**PP_1060, Glutamate synthase, large subunit, putative in Pseudomonas putida**

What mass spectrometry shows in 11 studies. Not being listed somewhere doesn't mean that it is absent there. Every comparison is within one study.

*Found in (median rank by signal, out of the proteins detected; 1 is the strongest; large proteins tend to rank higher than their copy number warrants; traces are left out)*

- cultured cells	no. 830 of 2000 (11 studies, middle half 760 to 950)

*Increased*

- isoprenol vs no isoprenol [Pseudomonas putida KT2440 strain HGL0640 cultured in M9 glucose medium]: 2.4-fold (n=3)

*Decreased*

- gacA deletion vs parent strain [engineered Pseudomonas putida KT2440 strain 2162 cells]: 1.7-fold (n=4)
- p-coumarate added to D-alanine and L-malate vs D-alanine and L-malate alone [engineered Pseudomonas putida KT2440 strain grown in M9 minimal medium]: 2.3-fold (n=3)
- isoprenol vs no isoprenol [Pseudomonas putida KT2440 strain HGL0500 cultured in M9 glucose medium]: 1.6-fold (n=3)
- acetate vs glucose as carbon source [Pseudomonas putida KT2440 wild-type strain cultures]: 3.4-fold (n=3)
- acetate-evolved clone vs parental strain, both grown in 100 mM acetate [genome-reduced Pseudomonas putida KT2440 SEM1.4 cells grown on acetate minimal medium]: 4-fold (n=4)
- gacA E197K and fabB L77P double mutant vs parental strain, both grown in 100 mM acetate [genome-reduced Pseudomonas putida KT2440 SEM1.4 cells grown on acetate minimal medium]: 6.6-fold (n=4)